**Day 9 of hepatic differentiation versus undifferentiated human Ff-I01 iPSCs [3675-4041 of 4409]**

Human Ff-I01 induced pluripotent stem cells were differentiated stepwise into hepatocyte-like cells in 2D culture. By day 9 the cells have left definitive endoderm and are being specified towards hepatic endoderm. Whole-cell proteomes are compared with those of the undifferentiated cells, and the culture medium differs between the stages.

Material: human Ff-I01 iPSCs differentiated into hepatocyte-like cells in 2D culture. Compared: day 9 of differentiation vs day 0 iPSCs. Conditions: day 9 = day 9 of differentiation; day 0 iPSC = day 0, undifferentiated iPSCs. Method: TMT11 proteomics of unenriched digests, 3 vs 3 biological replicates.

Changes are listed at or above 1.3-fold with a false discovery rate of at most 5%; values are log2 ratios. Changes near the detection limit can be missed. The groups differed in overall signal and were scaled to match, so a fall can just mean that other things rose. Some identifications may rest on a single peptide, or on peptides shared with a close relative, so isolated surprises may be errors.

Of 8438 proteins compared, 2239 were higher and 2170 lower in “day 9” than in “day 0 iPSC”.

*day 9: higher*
DAPK1: +0.7, 3/3 agree; RRAGA: +0.7, 3/3 agree; DAD1: +0.7, 3/3 agree; STK35: +0.7, 3/3 agree; CENPB: +0.7, 3/3 agree; MTDH: +0.7, 3/3 agree; CYBA: +0.7, 3/3 agree; CENPV: +0.7, 3/3 agree; GLUD1: +0.7, 3/3 agree; FAM177A1: +0.7, 3/3 agree; SH3RF1: +0.7, 3/3 agree; FOXRED2: +0.7, 3/3 agree; ACVR1B: +0.7, 3/3 agree; TOMM7: +0.7, 3/3 agree; PLCH1: +0.7, 3/3 agree; SRSF9: +0.7, 3/3 agree; TMEM222: +0.7, 3/3 agree; SRCAP: +0.7, 3/3 agree; TTC7B: +0.6, 3/3 agree; ZNF219: +0.6, 3/3 agree; DIABLO: +0.6, 3/3 agree; ZNF444: +0.6, 3/3 agree; TAX1BP1: +0.6, 3/3 agree; SLC25A6: +0.6, 3/3 agree; PDHB: +0.6, 3/3 agree; RXRA: +0.6, 3/3 agree; COX11: +0.6, 3/3 agree.
TJAP1: +0.6, 3/3 agree; FLOT1: +0.6, 3/3 agree; FGFR1: +0.6, 3/3 agree; ZNF326: +0.6, 3/3 agree; UBE4A: +0.6, 3/3 agree; PPFIA1: +0.6, 3/3 agree; PPP1R16A: +0.6, 3/3 agree; SPPL2B: +0.6, 3/3 agree; TBC1D10B: +0.6, 3/3 agree; CLTA: +0.6, 3/3 agree; ISY1: +0.6, 3/3 agree; CAAP1: +0.6, 3/3 agree; CEP57: +0.6, 3/3 agree; UQCRQ: +0.6, 3/3 agree; PCNX3: +0.6, 3/3 agree; LAMTOR5: +0.6, 3/3 agree; NOP2: +0.6, 3/3 agree; CNP: +0.6, 3/3 agree; P3H1: +0.6, 3/3 agree; ZC3H11A: +0.6, 3/3 agree; KIAA1217: +0.6, 3/3 agree; SUPT7L: +0.6, 3/3 agree; ZFR: +0.6, 3/3 agree; CDC42EP4: +0.6, 3/3 agree; SRFBP1: +0.6, 3/3 agree; GNG2: +0.6, 3/3 agree; ARHGEF16: +0.6, 3/3 agree.
ST3GAL6: +0.6, 3/3 agree; TRA2A: +0.6, 3/3 agree; TTC7A: +0.6, 3/3 agree; TACO1: +0.6, 3/3 agree; KLHL22: +0.6, 3/3 agree; SLC30A5: +0.6, 3/3 agree; ARFRP1: +0.6, 3/3 agree; DDX17: +0.6, 3/3 agree; OPA3: +0.6, 3/3 agree; AGTRAP: +0.6, 3/3 agree; KMT2D: +0.6, 3/3 agree; MRPL55: +0.6, 3/3 agree; CYC1: +0.6, 3/3 agree; REEP1: +0.6, 3/3 agree; PPP1R14A: +0.6, 3/3 agree; PTPRA: +0.6, 3/3 agree; ACTG1: +0.6, 3/3 agree; HADHA: +0.6, 3/3 agree; EFR3A: +0.6, 3/3 agree; H1-2: +0.6, 3/3 agree; TCEA2: +0.6, 3/3 agree; TMEM159: +0.6, 3/3 agree; PTPRF: +0.6, 3/3 agree; MTCH2: +0.6, 3/3 agree; ALKBH5: +0.6, 3/3 agree; CADM4: +0.6, 3/3 agree; LMNB2: +0.6, 3/3 agree.
TM9SF3: +0.6, 3/3 agree; HMG20A: +0.6, 3/3 agree; ESRP2: +0.6, 3/3 agree; TMED2: +0.6, 3/3 agree; UQCRFS1: +0.6, 3/3 agree; KLHL36: +0.6, 3/3 agree; PDIA4: +0.6, 3/3 agree; FKBP2: +0.6, 3/3 agree; YIPF4: +0.6, 3/3 agree; TMOD3: +0.6, 3/3 agree; CCDC90B: +0.6, 3/3 agree; BCL2L12: +0.6, 3/3 agree; NR2F6: +0.6, 3/3 agree; PRKCSH: +0.6, 3/3 agree; AQP3: +0.6, 3/3 agree; GNG12: +0.6, 3/3 agree; ZKSCAN8: +0.6, 3/3 agree; UQCRH: +0.6, 3/3 agree; NADSYN1: +0.6, 3/3 agree; RCOR1: +0.6, 3/3 agree; VDAC1: +0.6, 3/3 agree; RAB32: +0.6, 3/3 agree; ALYREF: +0.6, 3/3 agree; NNT: +0.6, 3/3 agree; STX18: +0.6, 3/3 agree; UXS1: +0.6, 3/3 agree; CALD1: +0.6, 3/3 agree.
GPT2: +0.6, 3/3 agree; ZZZ3: +0.6, 3/3 agree; ZNF292: +0.6, 3/3 agree; ZFC3H1: +0.6, 3/3 agree; CNPY2: +0.6, 3/3 agree; GHITM: +0.6, 3/3 agree; UTS2: +0.6, 3/3 agree; RAB9A: +0.6, 3/3 agree; BRD2: +0.6, 3/3 agree; RALA: +0.6, 3/3 agree; COA3: +0.6, 3/3 agree; MEGF8: +0.6, 3/3 agree; ME2: +0.6, 3/3 agree; HNRNPH2: +0.6, 3/3 agree; PGS1: +0.6, 3/3 agree; TOMM6: +0.6, 3/3 agree; ACBD3: +0.6, 3/3 agree; RAB14: +0.6, 3/3 agree; TCTN3: +0.6, 3/3 agree; STOM: +0.6, 3/3 agree; SLC25A10: +0.6, 3/3 agree; YME1L1: +0.6, 3/3 agree; ACSS3: +0.6, 3/3 agree; LRCH1: +0.6, 3/3 agree; AIDA: +0.6, 3/3 agree; ATP11A: +0.6, 3/3 agree; STARD3: +0.6, 3/3 agree.
SUMF1: +0.6, 3/3 agree; INTS6: +0.6, 3/3 agree; ICMT: +0.6, 3/3 agree; INO80: +0.6, 3/3 agree; NDUFB2: +0.6, 3/3 agree; HELZ: +0.6, 3/3 agree; CNNM2: +0.6, 3/3 agree; MARCHF5: +0.6, 3/3 agree; ZNF460: +0.6, 3/3 agree; MAN1B1: +0.6, 3/3 agree; GOLGA5: +0.6, 3/3 agree; MED8: +0.6, 3/3 agree; ETFRF1: +0.6, 3/3 agree; AFG3L2: +0.6, 3/3 agree; MED19: +0.6, 3/3 agree; EPC1: +0.6, 3/3 agree; COPG1: +0.6, 3/3 agree; SALL1: +0.6, 3/3 agree; DBT: +0.6, 3/3 agree; INTS5: +0.6, 3/3 agree; TMTC4: +0.6, 3/3 agree; CLN5: +0.6, 3/3 agree; GOLM2: +0.6, 3/3 agree; ZRSR2: +0.6, 3/3 agree; LDAH: +0.6, 3/3 agree; RBM45: +0.6, 3/3 agree; IK: +0.6, 3/3 agree.
FAT1: +0.6, 3/3 agree; WDR33: +0.6, 3/3 agree; BRD1: +0.6, 3/3 agree; MED17: +0.6, 3/3 agree; XAB2: +0.6, 3/3 agree; IER3IP1: +0.6, 3/3 agree; PHB1: +0.6, 3/3 agree; NLGN4X: +0.6, 3/3 agree; PODXL: +0.6, 3/3 agree; GBA2: +0.6, 3/3 agree; FAM136A: +0.6, 3/3 agree; FRG1: +0.6, 3/3 agree; MFSD3: +0.6, 3/3 agree; RHBDF2: +0.6, 3/3 agree; AKAP13: +0.6, 3/3 agree; DDX23: +0.6, 3/3 agree; ARL15: +0.6, 3/3 agree; NSD3: +0.6, 3/3 agree; RRAGC: +0.6, 3/3 agree; ITSN2: +0.6, 3/3 agree; PLD2: +0.6, 3/3 agree; MCFD2: +0.6, 3/3 agree.

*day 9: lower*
RPS4Y1: -0.6, 3/3 agree; CACUL1: -0.6, 3/3 agree; SKP1: -0.6, 3/3 agree; TRNAU1AP: -0.6, 3/3 agree; DBNL: -0.6, 3/3 agree; MAPRE1: -0.6, 3/3 agree; TTC5: -0.6, 3/3 agree; CENPU: -0.6, 3/3 agree; DENR: -0.6, 3/3 agree; DARS2: -0.6, 3/3 agree; NFKBIB: -0.6, 3/3 agree; AGPS: -0.6, 3/3 agree; USP16: -0.6, 3/3 agree; AFTPH: -0.6, 3/3 agree; SLIRP: -0.6, 3/3 agree; VPS51: -0.6, 3/3 agree; KCMF1: -0.6, 3/3 agree; RPA3: -0.6, 3/3 agree; KPNA4: -0.6, 3/3 agree; RACK1: -0.6, 3/3 agree; EIF3H: -0.6, 3/3 agree; TUBA1C: -0.6, 3/3 agree; OSGEP: -0.6, 3/3 agree; PIBF1: -0.6, 3/3 agree; LIN28B: -0.6, 3/3 agree; UNK: -0.6, 3/3 agree; ATG4B: -0.6, 3/3 agree.
SMG7: -0.6, 3/3 agree; CUL3: -0.6, 3/3 agree; PMS2: -0.6, 3/3 agree; TANK: -0.6, 3/3 agree; RNF213: -0.6, 3/3 agree; SNX25: -0.6, 3/3 agree; IKBKG: -0.6, 3/3 agree; ECSIT: -0.6, 3/3 agree; ASCC1: -0.6, 3/3 agree; SLX9: -0.6, 3/3 agree; FCF1: -0.6, 3/3 agree; LRBA: -0.6, 3/3 agree; CPS1: -0.6, 3/3 agree; SPECC1L: -0.6, 3/3 agree; RAD23B: -0.6, 3/3 agree; TRAPPC8: -0.6, 3/3 agree; MTHFD2: -0.6, 3/3 agree; BCL9: -0.6, 3/3 agree; DESI1: -0.6, 3/3 agree; NR3C1: -0.6, 3/3 agree; RPS2: -0.6, 3/3 agree; WDR59: -0.6, 3/3 agree; CNOT3: -0.6, 3/3 agree; ELMO2: -0.6, 3/3 agree; KTI12: -0.6, 3/3 agree; WASHC5: -0.6, 3/3 agree; XRCC4: -0.6, 3/3 agree.
CCT3: -0.6, 3/3 agree; C5orf22: -0.6, 3/3 agree; KIFBP: -0.6, 3/3 agree; MAP1B: -0.6, 3/3 agree; MKLN1: -0.6, 3/3 agree; RPLP1: -0.6, 3/3 agree; TBL3: -0.6, 3/3 agree; HSPA9: -0.6, 3/3 agree; TNPO1: -0.6, 3/3 agree; ACAT1: -0.6, 3/3 agree; KPNA6: -0.6, 3/3 agree; TIMMDC1: -0.6, 3/3 agree; CNN2: -0.6, 3/3 agree; EIF3E: -0.6, 3/3 agree; ARHGDIA: -0.6, 3/3 agree; ZNF462: -0.6, 3/3 agree; TFCP2: -0.6, 3/3 agree; PSMD13: -0.6, 3/3 agree; PSMD11: -0.6, 3/3 agree; DDX59: -0.6, 3/3 agree; EIF3A: -0.6, 3/3 agree; PEA15: -0.6, 3/3 agree; KIF5C: -0.6, 3/3 agree; CBR1: -0.6, 3/3 agree; GLUL: -0.6, 3/3 agree; RPS27A: -0.6, 3/3 agree; THOC3: -0.6, 3/3 agree.
FKBP3: -0.6, 3/3 agree; RPL13: -0.6, 3/3 agree; HEATR6: -0.6, 3/3 agree; ATG5: -0.6, 3/3 agree; ECHDC1: -0.6, 3/3 agree; RPL22: -0.6, 3/3 agree; ZHX2: -0.6, 3/3 agree; PTPN23: -0.6, 3/3 agree; RB1CC1: -0.6, 3/3 agree; AVL9: -0.6, 3/3 agree; PHKA2: -0.6, 3/3 agree; TNPO2: -0.6, 3/3 agree; CDK18: -0.6, 3/3 agree; PGGT1B: -0.5, 3/3 agree; WDR48: -0.5, 3/3 agree; E2F4: -0.5, 3/3 agree; FGD1: -0.5, 3/3 agree; HAUS3: -0.5, 3/3 agree; GCOM2: -0.5, 3/3 agree; GEMIN2: -0.5, 3/3 agree; WNK3: -0.5, 3/3 agree; TPX2: -0.5, 3/3 agree; COMMD4: -0.5, 3/3 agree; AUH: -0.5, 3/3 agree; SFXN5: -0.5, 3/3 agree; BOLA1: -0.5, 3/3 agree; TRMT1L: -0.5, 3/3 agree.
KIF22: -0.5, 3/3 agree; ADNP2: -0.5, 3/3 agree; PPP2R5E: -0.5, 3/3 agree; XIAP: -0.5, 3/3 agree; EIF3I: -0.5, 3/3 agree; COQ5: -0.5, 3/3 agree; HECTD1: -0.5, 3/3 agree; PSMD8: -0.5, 3/3 agree; NAXE: -0.5, 3/3 agree; ACTN4: -0.5, 3/3 agree; SARS1: -0.5, 3/3 agree; SNX27: -0.5, 3/3 agree; ACYP1: -0.5, 3/3 agree; IST1: -0.5, 3/3 agree; ACTN4: -0.5, 3/3 agree; ALKBH4: -0.5, 3/3 agree; VPS8: -0.5, 3/3 agree; MEF2D: -0.5, 3/3 agree; PPCS: -0.5, 3/3 agree; CMPK1: -0.5, 3/3 agree; SESTD1: -0.5, 3/3 agree; NUDT11: -0.5, 3/3 agree; ALDH16A1: -0.5, 3/3 agree; MAEA: -0.5, 3/3 agree; PRKAR1B: -0.5, 3/3 agree; PLAA: -0.5, 3/3 agree; DENND4C: -0.5, 3/3 agree.
MORC3: -0.5, 3/3 agree; UBA1: -0.5, 3/3 agree; PPWD1: -0.5, 3/3 agree; BDH1: -0.5, 3/3 agree; TWF1: -0.5, 3/3 agree; BRCC3: -0.5, 3/3 agree; KCTD15: -0.5, 3/3 agree; TRAPPC13: -0.5, 3/3 agree; KNOP1: -0.5, 3/3 agree; TRAPPC6A: -0.5, 3/3 agree; DENND10: -0.5, 3/3 agree; BABAM2: -0.5, 3/3 agree; USP14: -0.5, 3/3 agree; CAT: -0.5, 3/3 agree; DDI2: -0.5, 3/3 agree; ARMC8: -0.5, 3/3 agree; GNL3: -0.5, 3/3 agree; DCK: -0.5, 3/3 agree; SGTA: -0.5, 3/3 agree; PGM3: -0.5, 3/3 agree; NDUFAF4: -0.5, 3/3 agree; LSM14A: -0.5, 3/3 agree; TUBB4B: -0.5, 3/3 agree; FNBP1L: -0.5, 3/3 agree; BTBD2: -0.5, 3/3 agree; LANCL2: -0.5, 3/3 agree; MYL6: -0.5, 3/3 agree.
UNC119: -0.5, 3/3 agree; IQSEC1: -0.5, 3/3 agree; ERAP1: -0.5, 3/3 agree; PPP1CC: -0.5, 3/3 agree; CPNE1: -0.5, 3/3 agree; STK3: -0.5, 3/3 agree; CIZ1: -0.5, 3/3 agree; PSMD4: -0.5, 3/3 agree; RPL5: -0.5, 3/3 agree; GSTA4: -0.5, 3/3 agree; EIF3J: -0.5, 3/3 agree; RPS3A: -0.5, 3/3 agree; G3BP1: -0.5, 3/3 agree; RPL23A: -0.5, 3/3 agree; RPS25: -0.5, 3/3 agree; ATE1: -0.5, 3/3 agree; MYCBP: -0.5, 3/3 agree; EHMT1: -0.5, 3/3 agree; AKR1C3: -0.5, 3/3 agree; CNOT1: -0.5, 3/3 agree; PSMA7: -0.5, 3/3 agree.